RBS1, RNA-binding suppressor of PAS kinase protein 1 in Saccharomyces cerevisiae

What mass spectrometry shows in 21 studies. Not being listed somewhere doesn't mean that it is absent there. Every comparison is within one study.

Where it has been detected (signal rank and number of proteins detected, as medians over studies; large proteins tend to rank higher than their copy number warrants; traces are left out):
- cultured cells | rank 2100 of 3700 (13 studies, middle half 1900 to 2200)

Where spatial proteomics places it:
- cytosol | yeast cells

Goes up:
- whole-cell extract of alpha-factor G1-arrested Saccharomyces cerevisiae cells; Zeocin vs untreated, in arp8 deletion cells: 1.4-fold (n=3)

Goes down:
- chromatin fraction of alpha-factor G1-arrested Saccharomyces cerevisiae cells; Zeocin vs untreated, in wild-type cells: 1.3-fold (n=3)
- Saccharomyces cerevisiae BY4741 cells; 2 h glycerol at 37°C vs glucose, wild type: 1.8-fold (n=4)
- whole cells of Saccharomyces cerevisiae strain BY4741; oleate vs glucose as carbon source: 1.8-fold (n=4)

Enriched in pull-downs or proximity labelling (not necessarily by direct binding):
- anti-GFP pull-downs from Saccharomyces cerevisiae cells expressing GFP or GFP-Sgt1; GFP-Sgt1 pull-down vs GFP alone, at 30 °C: 2.9-fold (n=4)
- anti-GFP pull-downs from rapamycin-treated Saccharomyces cerevisiae cells; eGFP-Atg8 pull-down vs untagged control: 3.1-fold (n=4)
- anti-GFP pull-downs from phosphate-starved Saccharomyces cerevisiae cells; GFP-Atg11 pull-down vs GFP alone: 4.9-fold (n=4)

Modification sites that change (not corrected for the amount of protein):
- S170 phosphorylation (Q05672): Saccharomyces cerevisiae cells grown in SD medium; heat shock vs exponential growth, both untreated: 2.5-fold higher (n=3)
- S439 phosphorylation (Q05672): Saccharomyces cerevisiae wild-type cells grown in synthetic dextrose complete medium; nitrogen starvation vs exponential growth, wild type: 1.6-fold higher (n=6)
- S447 phosphorylation (Q05672): Saccharomyces cerevisiae cells grown in SD medium; heat shock vs exponential growth, both untreated: 2.4-fold higher (n=3)
- T171 phosphorylation (Q05672): Saccharomyces cerevisiae cells grown in SD medium; 8 days of starvation vs exponential growth, both untreated: 3.6-fold higher (n=3)
- T171 phosphorylation (Q05672): Saccharomyces cerevisiae cells grown in SD medium; heat shock vs exponential growth, both untreated: 3.5-fold higher (n=3)